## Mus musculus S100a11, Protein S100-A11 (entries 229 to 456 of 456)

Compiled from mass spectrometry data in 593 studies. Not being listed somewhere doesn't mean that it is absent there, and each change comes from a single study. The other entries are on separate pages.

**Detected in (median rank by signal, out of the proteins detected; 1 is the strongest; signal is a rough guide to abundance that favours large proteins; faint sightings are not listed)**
• lineage-negative bone marrow cells	rank 1900 of 4000 (1 study)
• cortical GFP-negative cells	rank 1700 of 3200 (1 study)
• neural stem cells	rank 2400 of 6500 (2 studies, 2100 to 2800)
• tendon	rank 1700 of 3000 (2 studies, 1500 to 1900)
• tail tendon	rank 1500 of 2300 (1 study)
• neuroblastoma tumor	rank 2900 of 8200 (2 studies, 2600 to 3200)
• intestinal crypts	rank 2000 of 4100 (1 study)
• hematopoietic progenitor cells	rank 2600 of 6600 (1 study)
• peritoneal mast cells	rank 2200 of 4700 (1 study)
• muscle satellite cells	rank 1700 of 2700 (1 study)
• gastruloids	rank 2400 of 5000 (1 study)
• B cells	rank 2700 of 6000 (3 studies, 720 to 3500)
• hypothalamus	rank 3000 of 7100 (2 studies, 2400 to 3600)
• spermatogonia	rank 2400 of 4600 (1 study)
• cortex	rank 2900 of 6700 (1 study)
• CGR8 cells	rank 2800 of 6000 (1 study)
• GT1-7 cells	rank 2300 of 3700 (1 study)
• Th17 cells	rank 2900 of 6000 (1 study)
• tenocytes	rank 3100 of 6200 (1 study)
• MH22a cells	rank 3200 of 6300 (1 study)
• bone marrow pro/pre-B cells	rank 2600 of 4200 (1 study)
• cancer-associated fibroblasts	rank 3000 of 5500 (1 study)
• kidney glomerulus	rank 3800 of 8800 (1 study)
• cerebral cortex	rank 3300 of 6500 (2 studies, 2500 to 4000)
• T-cell blasts	rank 2600 of 4100 (1 study)
• embryonic cerebral cortex	rank 3200 of 6200 (2 studies, 2900 to 3500)
• mammary xenograft tumor (Homo sapiens with Mus musculus)	rank 3700 of 8100 (1 study)
• spleen B cells	rank 3200 of 5900 (2 studies, 2600 to 3800)
• hippocampal neurons	rank 3800 of 8000 (1 study)
• neocortex	rank 3100 of 5100 (1 study)
• hippocampus	rank 3600 of 6800 (4 studies, 2600 to 4300)
• liver endothelial cells	rank 2800 of 4100 (1 study)
• gastric epithelial cells	rank 2900 of 4400 (1 study)
• IMG microglial cells	rank 4100 of 7700 (2 studies, 3600 to 4600)
• immortalized macrophages	rank 3300 of 4900 (1 study)
• mini-oocytes	rank 3700 of 6000 (1 study)
• prefrontal cortex	rank 3800 of 6200 (1 study)
• midbrain	rank 3500 of 5100 (1 study)
• lymph node T cells	rank 4100 of 7000 (1 study)
• brain	rank 4000 of 6700 (10 studies, middle half 3000 to 4900)
• head	rank 3800 of 5800 (1 study)
• Th2 cells	rank 4200 of 7100 (1 study)
• ML-1 cells	rank 4400 of 7000 (1 study)
• thalamus	rank 5000 of 8800 (1 study)
• hepatocytes	rank 4500 of 7100 (2 studies)

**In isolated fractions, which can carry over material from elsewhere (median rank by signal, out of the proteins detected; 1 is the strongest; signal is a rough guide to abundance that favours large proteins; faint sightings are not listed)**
• bone marrow neutrophils, neutrophil extracellular traps	rank 24 of 4600 (1 study)
• gonadal white adipocytes, culture medium	rank 43 of 6900 (1 study)
• bone marrow neutrophils, neutrophil extracellular traps (Mus musculus with SFTS virus)	rank 38 of 4200 (1 study)
• brain endothelial cells, extracellular vesicles	rank 47 of 4900 (1 study)
• embryonic fibroblasts, culture medium	rank 82 of 2300 (2 studies, 57 to 110)
• E0771 LM2 cells, plasma membrane	rank 100 of 3300 (1 study)
• 9091 pancreatic cancer cells, culture medium	rank 93 of 2700 (1 study)
• pancreatic cancer cells, culture medium	rank 110 of 2800 (1 study)
• MC3T3-E1 cells, matrix vesicles	rank 89 of 1600 (1 study)
• lung, nuclear extract	rank 200 of 7400 (1 study)
• 8661 pancreatic cancer cells, culture medium	rank 120 of 2600 (1 study)
• iKras PDAC cells, OOPS organic phase	rank 120 of 2600 (1 study)
• bone marrow, cytoplasm	rank 230 of 7300 (1 study)
• cultured cancer cell lines, extracellular vesicles	rank 100 of 1400 (1 study)
• fibroblasts, culture medium	rank 140 of 1900 (2 studies, 130 to 150)
• 3T3-J2 fibroblasts, culture medium	rank 110 of 1100 (1 study)
• brain microvessels, microvascular fragments	rank 330 of 9100 (1 study)
• liver, extracellular matrix	rank 200 of 2800 (1 study)
• bronchoalveolar lavage fluid, extracellular vesicles	rank 57 of 220 (1 study)
• dental epithelium, nucleus	rank 190 of 2000 (1 study)
• 67NR cells, extracellular vesicles	rank 98 of 510 (1 study)
• 4T1 cells, small extracellular vesicles	rank 250 of 3300 (2 studies, 130 to 370)
• adipocytes, extracellular vesicles	rank 190 of 1800 (1 study)
• lung, insoluble fraction	rank 200 of 2000 (1 study)
• hepatocytes, culture medium	rank 180 of 1400 (1 study)
• keratinocytes, culture medium	rank 94 of 330 (1 study)
• dermal fibroblasts, culture medium	rank 120 of 510 (1 study)
• iKras PDAC cells, RNA-bound proteins (OOPS interface)	rank 280 of 2200 (1 study)
• lung, soluble fraction	rank 260 of 1900 (1 study)
• blood plasma, extracellular vesicles	rank 160 of 670 (1 study)
• K7M2 cells, extracellular vesicles	rank 180 of 700 (1 study)
• cytotoxic T cells, culture medium	rank 220 of 1000 (1 study)
• embryonic fibroblasts, cytoplasm	rank 310 of 2000 (1 study)
• brain endothelial cells, culture medium	rank 330 of 2000 (1 study)
• heart, mitochondria	rank 260 of 1200 (2 studies, 230 to 280)
• bone marrow c-Kit+ cells, culture medium	rank 260 of 1000 (1 study)
• C2C12 cells, cytoplasm	rank 660 of 6900 (1 study)
• RAW264.7 cells, extracellular vesicles	rank 250 of 930 (1 study)
• bone marrow-derived macrophages, culture medium	rank 310 of 1200 (1 study)
• pancreas, extracellular matrix-enriched fraction	rank 320 of 1200 (1 study)
• kidney, nuclear extract	rank 840 of 7200 (1 study)
• hepatic stellate cells, cytosol	rank 590 of 3100 (1 study)
• astrocytes, culture medium	rank 650 of 3400 (1 study)
• mesothelial cells, cytosol	rank 620 of 2600 (1 study)
• embryonic fibroblasts, membranes	rank 770 of 3700 (1 study)
• small intestinal epithelial cells, cytosol	rank 950 of 4900 (1 study)
• cancer-associated fibroblasts, culture medium	rank 790 of 3400 (1 study)
• embryonic stem cells, nucleus	rank 1200 of 5400 (2 studies, 770 to 1700)
• bone marrow, membranes	rank 1600 of 8500 (1 study)
• C2C12 cells, nucleus	rank 1400 of 5800 (1 study)
• embryonic stem cells, chromatin	rank 2200 of 7900 (1 study)

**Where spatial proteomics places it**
• cytosol	E14TG2a cells, RAW264.7 cells

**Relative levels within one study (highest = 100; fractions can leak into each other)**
• spleen 100, lung 77, kidney 50, skeletal muscle 30, down to telencephalon 20
• lung 100, spleen 53
• BV-2 cells 100, cultured microglia 4
• kidney 100, liver 24, brain 17
• paw skin 100, sciatic nerve 75, dorsal root ganglion 32, dorsal spinal cord 4
• fractions of neural stem cells: cytosol 100, whole 68, nucleus 19
• fractions of 4T1 cells: large extracellular vesicles 100, 2800 g pellet 98, small extracellular vesicles 25, motile vesicles 15, down to blebbisomes 13

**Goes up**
• adipocyte-derived extracellular vesicles from epididymal white adipose tissue of male C57BL/6J mice, isolated by ultracentrifugation | obese vs lean mice, ultracentrifugation-isolated AdEVs | 2.4-fold (n=4)
• aorta of Ldlr-deficient mice | high-fat diet vs regular chow diet, 6 months | 4-fold (n=4)
• primary B cells from mouse lymph nodes | MYCi361 vs untreated, both activated | 2.7-fold (n=3)
• B cells purified from lymph nodes of adult C57BL/6 mice | anti-CD40 (40 h) vs naive | 1.7-fold (n=3)
• blastocysts from C57BL/6J female x PWK/PhJ male mice, cultured in vitro from 8-cell embryos vs full-grown oocytes of C57BL/6J female mice | blastocyst vs full-grown oocyte | quantified only in Blastocyst (n=2)
• sorted CD45-intermediate B220-intermediate IgM-negative pro- and pre-B cell precursors from bone marrow of mice | leukemia with heterozygous mutant IL7R vs control pro/pre-B cells | 3.1-fold (n=3)
• mouse CD8 T cells activated and expanded in culture for 8 days | Dot1l knockout vs wild type | 1.7-fold (n=4)
• activated CD8+ T cells isolated from spleen and lymph nodes of mice | D-alpha-hydroxybutyrate vs control | 3.7-fold (n=3)
• decellularized extracellular matrix of colon from mice | DSS colitis day 10 vs healthy | 2.6-fold (n=5)
• EpCAM+ colonic epithelial cells sorted from distal colon of C57BL/6 mice | wild-type C. rodentium-attached cells (6 dpi) vs uninfected | 2-fold (n=3)
• L3-5 dorsal root ganglia of 12-week-old male mice | spared nerve injury vs sham, 10 days after surgery | 1.5-fold (n=6)
• duodenum of adult MCPT5Cre x ST2f/f mast cell ST2 conditional knockout mice | Hpb infection (day 14) vs naive, in mast cell ST2 cKO mice | 1.9-fold (n=4)
• cortex of E15.5 mouse embryos | Yamanaka factor induction (i4F-NES) vs control | 7.3-fold (n=4)
• mouse CCE embryonic stem cells | Lsd1 knockout vs wild type | 1.7-fold (n=4)
• mouse EPP2 pancreatic cancer cells with doxycycline-induced Cas9 | 50 nM rapamycin (40 h) vs DMSO in control cells | 1.7-fold (n=5)
• mouse EPP2 pancreatic cancer cells with doxycycline-induced Cas9 | Ctu1 knockout vs control, both with 50 nM rapamycin | 1.6-fold (n=5)
• mouse EPP2 pancreatic cancer cells with doxycycline-induced Cas9 | 50 nM rapamycin (40 h) vs DMSO in Ctu1 knockout cells | 2-fold (n=5)
• mouse EPP2 pancreatic cancer cells with doxycycline-induced Cas9 | 50 nM rapamycin (40 h) vs DMSO in Elp3 knockout cells | 1.7-fold (n=5)
• hearts of mice | AAV wild-type Rbm20 vs PBS, in wild-type mice | 2-fold (n=4)
• neutrophils differentiated from mouse Hoxb8 cells for 4 days vs mouse Hoxb8 cell-derived progenitors, before differentiation | day 4 neutrophils vs day 0 progenitors, control cells | quantified only in d4 control (n=3)
• inguinal white adipose tissue of adult male C57BL/6J mice | high-fat diet-induced obesity vs chow-fed control | 2.5-fold (n=5)
• intestinal epithelial cells isolated from the colon of mice | wild-type Citrobacter rodentium infection vs uninfected | 1.5-fold (n=2)
• kidney of adult mice | unilateral ureteral obstruction vs sham operation | 7.7-fold (n=5)
• kidney of adult male C57BL/6 mice | sepsis-associated acute kidney injury vs sepsis without kidney injury, both 24 h after LPS | 1.6-fold (n=6)
• kidney of mice with hepatocyte-specific Uox deletion and control mice | liver-specific Uox knockout vs control | 1.9-fold (n=6)
• left ventricle of adult mice | high-fat diet, L-NAME and chronic hypoxia vs standard chow diet | 1.7-fold (n=5)
• whole lenses of postnatal day 1 C57BL/6J mice | K6W-Ub transgenic vs wild type, at postnatal day 1 | 1.5-fold (n=3)
• whole lenses of postnatal day 1 C57BL/6J mice vs whole lenses of embryonic day 15.5 C57BL/6J mice | postnatal day 1 vs embryonic day 15.5, wild type | 1.6-fold (n=3)
• whole lenses of postnatal day 30 C57BL/6J mice vs whole lenses of postnatal day 1 C57BL/6J mice | postnatal day 30 vs postnatal day 1, wild type | 1.7-fold (n=3)
• liver of C57BL/6N-background mice | Apc/Smad4 intestinal cancer cachexia vs wild-type littermates, females | 1.6-fold (n=2)
• liver of C57BL/6N-background mice | Apc/Smad4 intestinal cancer cachexia vs wild-type littermates, males | 2-fold (n=2)
• liver of BALB/c nude mice | SEKI melanoma xenograft cachexia vs tumour-free controls, females | 1.9-fold (n=2)
• liver of BALB/c nude mice | SEKI melanoma xenograft cachexia vs tumour-free controls, males | 2.1-fold (n=2)
• decellularized and ECM-enriched liver of C57BL/6 mice | MC38 liver metastases vs intact liver | 20-fold (n=4)
• liver of male C57BL/6 mice | CCl4 vs olive oil control | 1.7-fold (n=3)
• livers of adult female mice after 24 h fasting | hepatocyte Tsc1 knockout vs wild type | 1.6-fold (n=4)
• livers of adult female mice after 24 h fasting | hepatocyte Tsc1 knockout with RagA GTP vs wild type | 5.9-fold (n=4)
• liver of mice | advanced NASH (fibrotic) vs normal | 5.2-fold (n=8)
• cytoplasmic fraction of livers from 3-month-old C57BL/6 mice | hepatocyte-specific Atg7 knockout vs control | 20-fold
• cytoplasmic fraction of livers from 3-month-old C57BL/6 mice | hepatocyte Atg7 knockout with p62 S351A vs control | 12-fold
• cytoplasmic fraction of livers from 3-month-old C57BL/6 mice | hepatocyte Atg7 knockout with p62 T352A vs control | 4.1-fold
• liver of adult male CD2F1 mice | C26 tumour-bearing cachexia vs PBS control, both vehicle-treated | 1.8-fold (n=4)
• liver of mice | high-fat diet vs normal chow diet | 2.5-fold (n=8)
• lung of adult male C57BL/6 mice | LPS vs saline control | 1.7-fold (n=3)
• mouse macrophages in culture | Neisseria OMVs (50 µg/mL, 24 h) vs PBS | 1.5-fold (n=3)
• purified monocytic myeloid-derived suppressor cells differentiated ex vivo from bone marrow of C57BL/6 mice vs ex vivo differentiated bone marrow-derived myeloid cells of C57BL/6 mice cultured in B16F0-MCSF conditioned medium | monocytic MDSC vs TAM | 10-fold (n=3)
• pancreas of mice | cerulein-induced acute pancreatitis vs sham | 2.9-fold (n=6)
• proximal colon of mice | treated vs untreated | 1.7-fold (n=8)
• microvesicles isolated from culture medium of mouse RAW 264.7 macrophages | Mycobacterium abscessus infection vs uninfected | 1.5-fold (n=3)
• right ventricle of mice | Pkp2 conditional knockout vs control | 3.6-fold (n=5)
• right ventricle of adult mice | high-fat diet, L-NAME and chronic hypoxia vs standard chow diet | 2.5-fold (n=4)
• right ventricle of adult mice | chronic hypoxia vs standard chow diet (normoxia) | 2-fold (n=4)
• right ventricle of adult mice | chronic hypoxia added to high-fat diet and L-NAME vs high-fat diet and L-NAME alone | 2.2-fold (n=5)
• back skin of adult mice | imiquimod with vehicle gel vs vehicle gel only | 1.7-fold (n=6)
• spleen of C57BL/6J mice | 4 weeks vs 1 week of age | 1.6-fold (n=10)
• flow-sorted splenic CD4+ T cells from Plasmodium chabaudi-infected mice at day 6 of infection | activated (CD11a-positive) vs control (CD11a-negative) CD4+ T cells, in wild-type mice | 1.8-fold (n=3)
• superior mesenteric artery of 14-week-old mice | smooth muscle-specific LRP1 knockout vs wild type | 4.3-fold (n=4)

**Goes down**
• conditioned medium of lethally irradiated mouse 3T3-J2 fibroblast feeder cells | low-quality vs standard-quality feeder layer, medium at 6 h | 1.5-fold (n=3)
• primary B cells from mouse lymph nodes, activated in culture | LPS + IL-4 stimulation vs naive | 6.1-fold (n=3)
• primary B cells from mouse lymph nodes | activated vs naive | 3.7-fold (n=3)
• CD19+ B cells sorted from lymph nodes of adult C57BL/6 mice | LPS and IL-4 (24 h) vs naive | 2.9-fold (n=3)
• B cells purified from lymph nodes of adult C57BL/6 mice | anti-CD40 + IL-4 (40 h) vs naive | 1.6-fold (n=3)
• B cells purified from lymph nodes of adult C57BL/6 mice | anti-IgM + anti-CD40 + IL-4 (40 h) vs naive | 2.2-fold (n=3)
• B cells purified from lymph nodes of adult C57BL/6 mice | anti-IgM + IL-4 (40 h) vs naive | 4.4-fold (n=3)
• FACS-sorted blood progenitor cells from mice | GATA-2 -77 enhancer mutant vs wild type | 1.8-fold (n=3)
• brain of C57BL/6J mice | 4 weeks vs 1 week of age | 2-fold (n=9)
• C2C12 mouse myoblast cells | Zbed6 knockout vs wild type | 1.6-fold
• CD8+ T cells from wild-type mice | CD3/CD28 stimulation for 48 h vs not stimulated, Foxk1 knockout | 3.8-fold (n=4)
• astrocytes cultured from postnatal cerebral cortex of C57BL/6J mice | EGF + bFGF vs bFGF alone (10-day culture) | 1.6-fold (n=4)
• cultured mouse cells with mutant ZNG1 vs cultured mouse cells with wild-type ZNG1 | ZNG1 mutant vs wild type, both with Beng50 | 2.4-fold (n=4)
• mouse embryonic stem cells (E14TG2a) differentiated towards epiblast-like cells | 48 h of epiblast-like cell induction vs untreated | 2.3-fold (n=4)
• mouse embryonic stem cells (E14TG2a) differentiated towards epiblast-like cells | 72 h of epiblast-like cell induction vs untreated | 3.5-fold (n=4)
• female 1.8 XX mouse embryonic stem cells | XO vs XX wild type | 1.9-fold (n=6)
• mouse CCE embryonic stem cells | wild-type LSD1 rescue vs Lsd1 knockout | 1.9-fold (n=4)
• mouse CCE embryonic stem cells | catalytic-mutant LSD1 (A540E/K662A) rescue vs Lsd1 knockout | 1.7-fold (n=4)
• epiblast-like cells differentiated for 48 h from mouse J1 embryonic stem cells vs naive mouse J1 embryonic stem cells cultured in 2i/LIF | epiblast-like cells (48 h differentiation) vs naive embryonic stem cells, both wild type | 3.3-fold (n=3)
• epididymal visceral white adipose tissue of mice | 4 weeks high-fat diet then 4 weeks chow vs 8 weeks regular chow | 2.1-fold (n=5)
• mouse embryonic stem cell-derived gastruloids | 48 h vs 0 h | 2.8-fold (n=3)
• mouse embryonic stem cell-derived gastruloids | 72 h vs 0 h | 3-fold (n=3)
• mouse embryonic stem cell-derived gastruloids | 120 h vs 0 h | 2.1-fold (n=3)
• mini-gut organoids grown from mouse Lgr5+ intestinal stem cells in Matrigel | differentiated enterocyte-like state (Wnt inhibition with IWP-2) vs crypt-like state (Wnt stimulation with CHIR99021) | 1.8-fold (n=3)
• mini-gut organoids grown in Matrigel from mouse Lgr5+ intestinal stem cells | differentiated (Wnt inhibition, IWP-2) vs crypt-like (Wnt stimulation, CHIR99021) | 1.8-fold (n=3)
• kidney of C57BL/6J mice | 4 weeks vs 1 week of age | 1.7-fold (n=10)
• leukemia stem cell-enriched GFP+Kit+ bone marrow cells from mice transplanted with LSK cells transduced with an oncogene | AML1-ETO-driven vs MLL-AF9-driven leukemia | 1.6-fold (n=4)
• liver of C57BL/6J mice | 4 weeks vs 1 week of age | 2.7-fold (n=10)
• cytoplasmic fraction of livers from 3-month-old C57BL/6 mice | p62 T352A knock-in vs p62 wild type, both with hepatocyte Atg7 knockout | 5.2-fold
• mouse embryonic fibroblast (MEF) cells | osmotic stress (sucrose 450 mosm/L, 24 h) vs control medium, both Bpgm knockdown | 2-fold (n=5)
• mouse MH22a hepatoma cells | tirapazamine-resistant subline (kept in 5 µM tirapazamine) vs parental line | 1.9-fold (n=3)
• naive CD4+ T cells purified from spleens of mice | 24 h activation with anti-CD3/CD28 vs resting, young mice | 1.7-fold (n=3)
• primary hepatocytes isolated from liver of adult male C57BL/6NTac mice and 2D-cultured vs liver of adult male C57BL/6NTac mice | 24 h 2D culture of primary hepatocytes vs whole liver | 3-fold (n=8)
• sorted male germ cells from mouse testis | zygotene vs leptotene spermatocytes | quantified only in Leptotene (n=3)
• in vitro cultured undifferentiated spermatogonia from mouse testis | retinoic acid (36 h) vs untreated | 1.3-fold (n=3)
• tears of adult female mice | corneal abrasion (18 h) vs basal, in Pax6+/- mutant mice | 1.6-fold (n=5)

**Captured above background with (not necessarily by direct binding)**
• streptavidin pull-downs of biotin-tetrazine clicked proteins from mouse DC2.4 dendritic cells | 10 µM sterculic acid vs vehicle, no LPS | 8.4-fold (n=3)
• streptavidin pull-downs of biotin-tetrazine clicked proteins from mouse DC2.4 dendritic cells | 10 µM sterculic acid vs vehicle, both after 100 ng/mL LPS for 24 h | 6.9-fold (n=3)
• streptavidin pull-downs of BirA*-fusion proximity labeling in mouse embryonic fibroblasts (MEFs) | BirA*-Roquin-1 pull-down vs BirA* alone | 2.2-fold (n=4)
• streptavidin pull-downs of APEX2-biotinylated proteins from the substantia nigra pars compacta of adult mice with Anxa1-Cre-targeted dopamine neurons | Anxa1-Cre APEX2 pull-down vs Cre-negative control, Lrrk2 G2019S vehicle | quantified only in G2019S vehicle (n=3)

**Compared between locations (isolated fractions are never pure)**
• Mus musculus 4T1 cells | big EVs vs small EVs | 1.8-fold lower (n=3)
• extracellular vesicles from mouse 4T1 breast cancer cells | MoVes vs large EVs | 6.7-fold lower (n=3)
• Mus musculus | brain capillary fraction vs whole brain lysate | 7.2-fold higher (n=4)
• Mus musculus | isolated brain endothelial cells vs full brain tissue | 32-fold higher (n=4)
• Mus musculus | dorsal spinal cord vs dorsal root ganglia | 7.2-fold lower (n=6)
• Mus musculus | kidney vs brain | 5.6-fold higher (n=2)
• Mus musculus nuclear extract | kidney vs liver, ZT4 | 9.4-fold higher (n=3)
• Mus musculus nuclear extract | kidney vs liver, ZT7 | 13-fold higher (n=3)
• Mus musculus nuclear extract | kidney vs liver, ZT10 | 5-fold higher (n=3)
• heart tissue of mice | left atrium vs left ventricle | 1.7-fold higher (n=3)
• Mus musculus | Lgr5-high cells vs Lgr5-low cells | 1.5-fold higher (n=12)
• Mus musculus | liver vs kidney | 2.4-fold lower (n=4)
• Mus musculus | liver vs brain | 1.3-fold higher (n=2)
• Mus musculus | lung vs kidney | quantified only in lung (n=3)
• Mus musculus nuclear extract | lung vs liver, ZT7 | 55-fold higher (n=3)
• Mus musculus nuclear extract | lung vs liver, ZT10 | 21-fold higher (n=3)
• mouse neural stem cells | nucleus vs whole cell input | 3.7-fold lower (n=4)
• mouse neural stem cells | nucleus vs cytosol | 5.4-fold lower (n=4)
• Mus musculus | pDC vs cDC1 | 4.3-fold lower (n=4)
• Mus musculus | podocytes vs endothelial cells | 3.8-fold higher (n=5)
• Mus musculus | preCFU-E vs preMegE, both wild type | 1.8-fold lower (n=3)
• Mus musculus T-cell blasts | exosomes vs parental cell lysate | 14-fold higher (n=3)
• Mus musculus T-cell blasts | TIS vs parental cell lysate | 6.8-fold higher (n=3)
• Mus musculus T-cell blasts | exosomes vs parental cell lysate | 1.7-fold higher (n=3)
• soleus muscle of mice, dissected into parts | tendon vs central muscle | 4.9-fold higher (n=4)
• soleus muscle of mice, dissected into parts | tendon vs muscle-tendon junction | 2-fold higher (n=4)
• Mus musculus | thymus vs spleen | quantified only in spleen (n=3)